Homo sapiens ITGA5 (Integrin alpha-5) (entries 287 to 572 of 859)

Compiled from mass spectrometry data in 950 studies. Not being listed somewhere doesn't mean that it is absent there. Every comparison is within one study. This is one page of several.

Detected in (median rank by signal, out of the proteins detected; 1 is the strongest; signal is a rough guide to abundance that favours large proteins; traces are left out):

- rectal cancer  #1800 of 4000 (1 study)
- A431 cells  #2500 of 7900 (3 studies, 1600 to 2800)
- RKO cells  #2300 of 6600 (4 studies, 1800 to 3400)
- H460 cells  #2300 of 6500 (1 study)
- infrarenal aorta  #1400 of 2300 (1 study)
- Hep3B2.1-7 cells  #2300 of 6600 (1 study)
- OECM-1 cells  #2300 of 6700 (1 study)
- head and neck squamous cell carcinoma tumor  #2700 of 9200 (1 study)
- monocytes  #1500 of 2900 (4 studies, 770 to 1900)
- U2OS cells  #2100 of 5200 (18 studies, middle half 1700 to 2400)
- HEK293T cells (Homo sapiens with Severe acute respiratory syndrome coronavirus 2)  #2100 of 5200 (1 study)
- OCI-AML5 cells  #2200 of 5900 (1 study)
- T24 cells  #2500 of 7700 (2 studies, 2400 to 2700)
- esophagus  #2000 of 4600 (4 studies, 580 to 3600)
- SCC13 cells  #1900 of 4400 (1 study)
- luminal progenitor cells  #2200 of 5800 (1 study)
- iPSC-derived midbrain progenitor cells  #2400 of 6700 (1 study)
- A2780 cells  #2500 of 7300 (3 studies, 1700 to 2700)
- meninges  #1500 of 2800 (2 studies, 1300 to 1700)
- lung  #2100 of 5300 (6 studies, 1000 to 3800)
- CD4+ T cells  #2600 of 7700 (2 studies, 2400 to 2800)
- HCCLM3 cells  #2300 of 5800 (1 study)
- primary hepatocytes  #2200 of 5400 (2 studies, 1800 to 2600)
- H1299 cells  #2500 of 7300 (3 studies, 2000 to 2800)
- heart  #2000 of 4400 (3 studies, 1800 to 2900)
- NCI-H1650 cells  #1700 of 3300 (1 study)
- hepatocytes  #2000 of 4500 (5 studies, 1900 to 3100)
- Huh7 cells (Homo sapiens with SARS coronavirus)  #2400 of 6500 (1 study)
- RCC4 cells  #2400 of 6300 (1 study)
- amniotic fluid cells  #1600 of 2700 (1 study)
- HBEC3-KT cells  #2000 of 4600 (1 study)
- anus  #1500 of 2600 (1 study)
- pancreas  #2200 of 5500 (2 studies, 1600 to 2900)
- left ventricle  #2200 of 5000 (5 studies, 1800 to 2800)
- K562 cells  #2400 of 6100 (21 studies, middle half 1900 to 2800)
- adrenal gland  #2400 of 6300 (3 studies, 1600 to 2500)
- Flp-In T-REx 293 cells  #2800 of 8300 (1 study)
- blood neutrophils  #2200 of 5000 (1 study)
- iPSC-derived cardiac cells  #2600 of 6800 (1 study)
- breast tumor  #2200 of 4900 (3 studies, 1500 to 2300)
- A673 cells  #2400 of 5900 (2 studies, 1800 to 3000)
- BLM cells  #2700 of 7700 (1 study)
- lung tumor  #2400 of 5700 (4 studies, 1700 to 3700)
- SKM-1 cells  #2400 of 6000 (1 study)
- iPSC-derived astrocytes  #2600 of 6800 (4 studies, 710 to 2900)
- epithelial cells  #1700 of 2900 (1 study)
- blood  #1900 of 3400 (1 study)
- Huh7 cells (Homo sapiens with Severe acute respiratory syndrome coronavirus 2)  #2800 of 7600 (1 study)
- interventricular septum  #2400 of 5400 (1 study)
- tumor  #2600 of 6200 (1 study)
- bladder cancer cell lines  #2300 of 4900 (1 study)
- MD55A3 cells  #2800 of 7700 (1 study)
- intracellular in epithelial cells (Pseudomonas aeruginosa with Homo sapiens)  #2100 of 4200 (1 study)
- NCI-H838 cells  #1800 of 3100 (1 study)
- colorectal adenoma  #2600 of 6300 (2 studies, 2400 to 2800)
- HCT116 cells  #2700 of 6700 (17 studies, middle half 2200 to 3300)
- embryoid bodies  #2800 of 7200 (1 study)
- RH36 cells  #2200 of 4300 (1 study)
- MRC-5 cells  #2000 of 3500 (3 studies, 540 to 2000)
- MUTZ-3 cells  #2200 of 4200 (1 study)
- Huh7 cells (Homo sapiens with MERS coronavirus)  #2800 of 6900 (1 study)
- myocardium  #2600 of 6000 (1 study)
- KG-1 cells  #2600 of 6000 (1 study)
- left ventricle myocardium  #1700 of 2700 (1 study)
- 22Rv1 cells  #2500 of 5500 (2 studies, 1500 to 3500)
- ovarian carcinoma  #2200 of 4400 (1 study)
- H441 cells  #2900 of 7600 (1 study)
- right atrial appendage  #2100 of 3900 (1 study)
- SW620 cells  #2800 of 6500 (1 study)
- HEK293A cells  #2300 of 4400 (1 study)
- ES-2 cells  #2400 of 4800 (1 study)
- DAOY cells  #2600 of 5900 (2 studies, 1200 to 4000)
- HEK293 Flp-In cells  #3100 of 8400 (1 study)
- PSN1 cells  #3200 of 8900 (1 study)
- HEL92.1.7 cells  #2600 of 5800 (1 study)
- liver  #2400 of 4900 (15 studies, middle half 1900 to 2500)
- PL-21 cells  #2600 of 5700 (1 study)
- colorectal tumor  #2200 of 4000 (5 studies, 1200 to 3400)
- acute myeloid leukemia cells  #2300 of 4300 (1 study)
- UM-UC-3 cells  #2200 of 4100 (2 studies, 2000 to 2500)
- Caki-1 cells  #2000 of 3400 (1 study)
- teratoma  #2000 of 3400 (1 study)
- 451Lu cells  #2200 of 4000 (1 study)
- HSC-6 cells  #2000 of 3200 (1 study)
- choroid plexus organoids  #2800 of 6300 (1 study)
- SK-OV-3 cells  #2500 of 4800 (3 studies, 2100 to 2900)
- UPMM2 cells  #1900 of 3000 (1 study)
- cardiac organoids  #2600 of 5200 (2 studies, 2100 to 3100)
- Caki-2 cells  #2000 of 3300 (1 study)
- SK-N-SH cells  #2100 of 3300 (1 study)
- T-ALL cells  #3100 of 7500 (1 study)
- T cells  #2700 of 5300 (2 studies, 2500 to 2800)
- OCI cells  #2000 of 2900 (1 study)
- U251 cells  #2700 of 5400 (3 studies, 2100 to 3000)
- MelJuso cells  #2200 of 3400 (1 study)
- 92-1 cells  #2000 of 2900 (1 study)
- SIG-M5 cells  #2800 of 5800 (1 study)
- SK-N-SH cells (Homo sapiens with Japanese encephalitis virus)  #2100 of 3200 (1 study)
- JHOC-5 cells  #3100 of 6900 (2 studies, 2800 to 3500)
- SW480 cells  #3000 of 6500 (5 studies, 2200 to 5600)
- SK-N-SH cells (Homo sapiens with West Nile virus)  #2100 of 3200 (1 study)
- cerebral organoids  #3300 of 7700 (2 studies, 1300 to 5300)
- SK-N-BE(2) cells  #3300 of 7600 (1 study)
- hepatocyte spheroids  #2200 of 3200 (3 studies, 1400 to 2200)
- left atrium  #2800 of 5300 (1 study)
- RD cells  #3400 of 7700 (2 studies, 2300 to 4400)
- HEK293T cells  #3100 of 6400 (20 studies, middle half 2500 to 3900)
- nasal mucosa  #2400 of 4000 (1 study)
- SW1990 cells  #3200 of 7000 (1 study)
- SKOV3-IP1 cells  #3100 of 6300 (1 study)
- exocrine pancreas  #3000 of 5800 (2 studies)
- A549 cells  #3200 of 6900 (19 studies, middle half 2500 to 3600)
- OKF6/TERT1 cells  #2500 of 4100 (1 study)
- KYSE-270 cells  #3600 of 8300 (1 study)
- craniopharyngioma  #2800 of 5300 (1 study)
- T-REx-293 cells  #3300 of 7100 (2 studies)
- SK-N-SH cells (Homo sapiens with Severe acute respiratory syndrome coronavirus 2)  #2700 of 4600 (1 study)
- RS4;11 cells  #3000 of 5800 (1 study)
- embryonic stem cells  #3600 of 8000 (4 studies, 2300 to 4300)
- high-grade glioma  #2700 of 4600 (1 study)
- N/TERT keratinocytes  #2800 of 4700 (1 study)
- A375 cells  #3200 of 6200 (10 studies, middle half 2100 to 3700)
- vertebra  #3100 of 5700 (1 study)
- DLD-1 cells  #3900 of 9300 (2 studies, 3600 to 4200)
- cultured cancer cells  #3700 of 8300 (1 study)
- peripheral blood mononuclear cells  #3200 of 6300 (3 studies, 2800 to 3800)
- 293T cells (Homo sapiens with Severe acute respiratory syndrome coronavirus 2)  #3500 of 7600 (1 study)
- IGROV1 cells  #2900 of 5200 (1 study)
- 293T cells  #3500 of 7600 (1 study)
- NT2-D1 cells  #2900 of 5000 (1 study)
- T47D cells  #3000 of 5200 (2 studies, 2400 to 3600)
- PNT1A cells  #3000 of 5300 (1 study)
- MCF7 cells  #3400 of 6600 (10 studies, middle half 3000 to 4200)
- leukemic stem/progenitor cells  #3700 of 7800 (1 study)
- A-498 cells  #3600 of 7400 (1 study)
- PC-3 cells  #3500 of 6900 (7 studies, 1600 to 4900)
- CD8+ CAR-T cells  #3300 of 6400 (1 study)
- HEK293 cells  #3500 of 7100 (28 studies, middle half 2900 to 4000)
- right atrium  #3000 of 5200 (2 studies, 2900 to 3200)
- stem cell-derived cardiomyocyte aggregates  #2600 of 4000 (1 study)
- QBI-293 cells  #3500 of 7000 (1 study)
- LOUCY cells  #2600 of 3600 (1 study)
- BT-474 cells  #3000 of 5200 (2 studies, 2700 to 3400)
- iPSC-derived neurons  #3700 of 7500 (2 studies, 3000 to 4300)
- Ewing sarcoma xenograft tumors (Homo sapiens with Mus musculus)  #3200 of 5600 (1 study)
- OVCAR-8 cells  #3400 of 6300 (2 studies, 3000 to 3900)
- cancer cell lines  #3700 of 7300 (1 study)
- EOL-1 cells  #3300 of 5900 (1 study)
- ovarian clear cell carcinoma cells  #3400 of 6100 (1 study)
- ovarian tumor  #3700 of 7300 (3 studies, 3200 to 4400)
- skull  #3100 of 5100 (1 study)
- SH-SY5Y cells  #3900 of 8000 (2 studies, 2900 to 4900)
- brainstem  #2800 of 4000 (1 study)
- AGS cells  #3200 of 5300 (3 studies, 2800 to 3300)
- GSC456 glioblastoma stem cells  #3700 of 7000 (1 study)
- prostate cancer organoids  #3700 of 7100 (1 study)
- HEL cells  #3300 of 5500 (1 study)
- renal proximal tubular epithelial cells (Homo sapiens with BK polyomavirus)  #3800 of 7500 (1 study)
- A549 cells (Homo sapiens with Severe acute respiratory syndrome coronavirus 2)  #3400 of 6000 (2 studies, 3100 to 3800)
- SK-BR-3 cells  #3300 of 5600 (1 study)
- SK-MEL-239 cells  #3000 of 4700 (1 study)
- BT-549 cells  #3700 of 7000 (3 studies, 1800 to 4300)
- ERα-CALUX cells  #3100 of 4700 (1 study)
- renal proximal tubular epithelial cells  #3900 of 7500 (1 study)
- pancreatic islets  #3500 of 5800 (2 studies, 2600 to 4400)
- induced pluripotent stem cells  #4000 of 7800 (11 studies, middle half 3700 to 4400)
- pancreatic stroma  #3400 of 5300 (1 study)
- Burkitt lymphoma tumor  #3200 of 4900 (1 study)
- 143B cells  #3100 of 4500 (1 study)
- induced neurons  #4200 of 8100 (2 studies, 3000 to 5400)
- HaCaT cells (Homo sapiens with Human alphaherpesvirus 1)  #3800 of 6600 (1 study)
- SK-MEL-2 cells  #3800 of 6600 (1 study)
- jejunal mucosa  #3800 of 6400 (1 study)
- NCI-H1568 cells  #4000 of 7200 (1 study)
- A549-ACE2 cells (Homo sapiens with Severe acute respiratory syndrome coronavirus 2)  #3700 of 6000 (2 studies, 3500 to 3900)
- LNCaP cells  #3800 of 6400 (4 studies, 3000 to 4200)
- kidney tubules  #3300 of 5000 (1 study)
- WM239A cells  #4000 of 7100 (1 study)
- Caco-2 cells (Homo sapiens with Severe acute respiratory syndrome coronavirus 2)  #3800 of 6300 (2 studies, 2500 to 5100)
- Jurkat cells  #4100 of 7500 (8 studies, middle half 3100 to 4900)
- A549-ACE2 cells (Homo sapiens with Severe acute respiratory syndrome-related coronavirus)  #3600 of 5700 (1 study)
- OV81.2 cells  #4100 of 7200 (1 study)
- cortical organoids  #3400 of 4900 (1 study)
- Huh1 cells  #3700 of 5900 (2 studies, 2100 to 5300)
- BT-20 cells  #4400 of 8100 (1 study)
- Ishikawa cells  #4000 of 6800 (1 study)
- CD34+ hematopoietic stem/progenitor cells  #4100 of 7000 (1 study)
- A549 cells (Homo sapiens with Simian adenovirus Y25 with Severe acute respiratory syndrome coronavirus 2)  #3900 of 6400 (1 study)
- A549-ACE2 cells  #3800 of 6000 (2 studies, 3700 to 3900)
- Flp-In 293 cells  #4300 of 7700 (1 study)
- A549 cells (Homo sapiens with Influenza B virus)  #3600 of 5300 (1 study)
- Merkel cell carcinoma xenograft tumor (Homo sapiens with Mus musculus)  #5200 of 11000 (1 study)
- medulloblastoma  #4600 of 8200 (1 study)
- kidney cortex  #4000 of 6200 (1 study)
- medulloblastoma tumor  #4600 of 8300 (1 study)
- skin organoid epidermis  #4300 of 7100 (1 study)
- exocrine pancreas parenchyma  #4000 of 5900 (1 study)
- MDA-MB-468 cells  #4700 of 8200 (2 studies, 3300 to 6100)
- gastric cancer cell lines  #4600 of 7500 (1 study)
- prostate cancer cells  #5200 of 9600 (1 study)
- colon goblet cells  #4400 of 6800 (1 study)
- SU.86.86 cells  #4800 of 7900 (1 study)
- MIA PaCa-2 cells  #4700 of 7800 (2 studies, 4600 to 4900)
- HAP1 cells  #4600 of 7200 (8 studies, middle half 4100 to 4900)
- KBM-7 cells  #4800 of 7500 (1 study)
- SEM cells  #5000 of 8100 (1 study)
- retinal pigment epithelium  #4700 of 7100 (1 study)
- mobilized peripheral blood CD34+ cells  #5200 of 8300 (1 study)
- SK-MEL-28 cells  #5900 of 11000 (1 study)
- pancreatic neuroendocrine neoplasm  #4800 of 7000 (1 study)
- colon organoids  #5000 of 7500 (1 study)
- OVCAR-3 cells  #5600 of 8700 (2 studies, 4200 to 7000)
- COR-L24 cells  #5600 of 8500 (1 study)
- LS180 cells  #7500 of 11000 (1 study)

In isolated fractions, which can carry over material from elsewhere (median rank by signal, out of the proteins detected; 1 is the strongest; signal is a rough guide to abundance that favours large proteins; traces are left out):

- pancreatic stellate cells, cell surface  #8 of 1800 (1 study)
- TOM-1 cells, cell surface  #10 of 2300 (1 study)
- PANC-1 cells, cell surface  #12 of 1400 (1 study)
- HF-TERT fibroblasts, cell surface (Homo sapiens with human cytomegalovirus)  #18 of 1700 (1 study)
- HUVEC, extracellular matrix deposit  #19 of 1700 (1 study)
- SUP-B15 cells, cell surface  #25 of 2300 (1 study)
- A549 cells, early endosomes (Homo sapiens with Influenza A virus)  #46 of 7400 (1 study)
- BV-173 cells, cell surface  #31 of 2500 (1 study)
- N/TERT keratinocytes, cell surface  #34 of 2800 (1 study)
- HFFF-TERT fibroblasts, cell surface  #36 of 1900 (2 studies, 26 to 46)
- B-ALL cell lines, cell surface  #24 of 750 (1 study)
- A549 cells, late endosomes (Homo sapiens with Influenza A virus)  #80 of 7200 (1 study)
- T128 cells, cell surface  #50 of 2800 (1 study)
- BEL-1 cells, cell surface  #46 of 2300 (1 study)
- monocytes, cell surface  #25 of 500 (1 study)
- RS4;11 cells, cell surface  #60 of 2600 (1 study)
- MIA PaCa-2 cells, cell surface  #47 of 1300 (1 study)
- THP-1 cells, cell surface  #32 of 540 (1 study)
- SEM cells, cell surface  #68 of 2400 (1 study)
- CD14+ monocytes, cell surface  #32 of 500 (1 study)
- trophectoderm stem cells, extracellular vesicles  #78 of 2300 (1 study)
- placental mesenchymal stromal cells, extracellular vesicles  #55 of 880 (1 study)
- OVCAR-8 cells, cell surface  #69 of 1300 (1 study)
- dermal fibroblasts, microfibrils  #43 of 270 (1 study)
- umbilical vein endothelial cells, mitochondria  #150 of 2900 (1 study)
- MOLM-14 cells, extracellular vesicles  #150 of 2800 (1 study)
- trophectoderm stem cells, cell surface  #90 of 1000 (1 study)
- glioma cells, extracellular vesicles  #94 of 980 (1 study)
- endothelial cells, extracellular vesicles  #100 of 1100 (1 study)
- MDA-MB-231 cells, cell surface  #40 of 170 (1 study)
- iPSC-derived astrocytes, extracellular vesicles (Homo sapiens with JC polyomavirus)  #200 of 3600 (1 study)
- vascular smooth muscle cells, extracellular vesicles  #160 of 2300 (2 studies, 110 to 200)
- REH cells, cell surface  #160 of 2300 (1 study)
- iPSC-derived astrocytes, extracellular vesicles  #200 of 3600 (1 study)
- monocyte-derived macrophages, cell surface  #110 of 890 (1 study)
- fibroblasts, culture medium  #130 of 1300 (1 study)
- KOPN-8 cells, cell surface  #170 of 2100 (1 study)
- angular gyrus, sarkosyl-insoluble fraction  #330 of 7500 (1 study)
- endothelial cells, soluble fraction  #91 of 530 (1 study)
- MRC-5 cells, membranes  #210 of 2800 (1 study)
- cardiac progenitor cells, extracellular vesicles  #130 of 960 (2 studies, 80 to 180)
- foreskin fibroblasts, cytoplasm  #320 of 5900 (1 study)
- IMR-90 cells, soluble fraction  #360 of 7100 (1 study)
- PANC-1 cells, extracellular vesicles  #210 of 2500 (1 study)
- engineered vascular tissue, soluble extract  #380 of 8100 (1 study)
- fibroblasts, mitochondria  #210 of 2300 (1 study)
- HaCaT cells, cell surface  #150 of 1100 (1 study)
- aortic valve, extracellular vesicles  #140 of 900 (1 study)
- vascular smooth muscle cells, extracellular matrix  #100 of 480 (1 study)
- MRC-5 cells, extracellular vesicles  #140 of 830 (1 study)
- MCF10A cells, extracellular vesicles  #160 of 1000 (1 study)
- myoblasts, membranes  #280 of 3000 (1 study)
- OMM2.5 cells, extracellular vesicles  #220 of 1600 (1 study)
- MDA-MB-231 cells, extracellular vesicles  #230 of 1800 (5 studies, 130 to 420)
- YTS-1 cells, extracellular vesicles  #110 of 410 (1 study)
- Ewing sarcoma xenograft tumors, plasma membrane (Homo sapiens with Mus musculus)  #240 of 1800 (1 study)
- AC16 cells, extracellular vesicles  #260 of 2000 (1 study)
- HIPEC cells, extracellular vesicles  #290 of 2200 (1 study)
- SK-MEL-147 cells, extracellular vesicles  #140 of 500 (1 study)
- ARPE-19 cells, early endosomes  #320 of 2600 (1 study)
- IMR-90 cells, lysosomes  #230 of 1300 (1 study)
- carotid atherosclerotic plaque, extracellular vesicles  #200 of 980 (2 studies, 180 to 220)
- umbilical vein endothelial cells, mitochondria (Homo sapiens with Acinetobacter baumannii)  #340 of 2600 (1 study)
- PC-3 cells, extracellular vesicles  #200 of 830 (2 studies, 200 to 210)
- KU812 cells, RNA-binding proteome  #260 of 1400 (1 study)
- PLB-985 cells, extracellular vesicles (Homo sapiens with Aspergillus fumigatus)  #290 of 1500 (1 study)
- HIPEC cells, extracellular vesicles (Homo sapiens with Human betaherpesvirus 5)  #350 of 2300 (1 study)
- PLB-985 cells, extracellular vesicles  #290 of 1500 (1 study)
- ARH-77 cells, cell surface  #370 of 2500 (1 study)
- HCT116 cells, membranes  #480 of 3800 (1 study)
- ARPE-19 cells, extracellular vesicles  #330 of 1700 (1 study)
- iPSC-derived cardiac fibroblast matrix, decellularized extracellular matrix  #610 of 5700 (1 study)